**Competition by the phosphonate JB-127 for JB-160 probe labelling in Plasmodium falciparum 3D7**

This is a competitive activity-based protein profiling experiment in Plasmodium falciparum 3D7. Parasite proteins were pre-treated with the phosphonate inhibitor JB-127 or with vehicle, then labelled with the alkyne probe JB-160, biotinylated by click chemistry and enriched on streptavidin. A serine hydrolase whose active site is occupied by JB-127 can no longer react with the probe, so it is recovered in smaller amounts.

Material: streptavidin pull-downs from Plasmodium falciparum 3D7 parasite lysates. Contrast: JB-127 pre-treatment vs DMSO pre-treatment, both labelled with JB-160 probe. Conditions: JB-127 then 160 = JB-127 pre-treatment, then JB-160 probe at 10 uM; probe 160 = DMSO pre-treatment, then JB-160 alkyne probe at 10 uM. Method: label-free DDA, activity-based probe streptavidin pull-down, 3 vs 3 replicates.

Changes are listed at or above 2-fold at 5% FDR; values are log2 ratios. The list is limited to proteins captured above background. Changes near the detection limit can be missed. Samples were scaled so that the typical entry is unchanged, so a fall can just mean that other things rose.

Of 75 proteins tested, none was higher and 1 lower in “JB-127 then 160” than in “probe 160”.

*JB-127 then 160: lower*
Prodrug activation and resistance esterase (PF3D7_0709700): -2.0, 3/3 agree.

The prodrug activation and resistance esterase (PARE) loses probe labelling after JB-127 pre-treatment, which points to it as a target engaged by this compound. The reduction is partial, so occupancy of the site is incomplete at the dose used.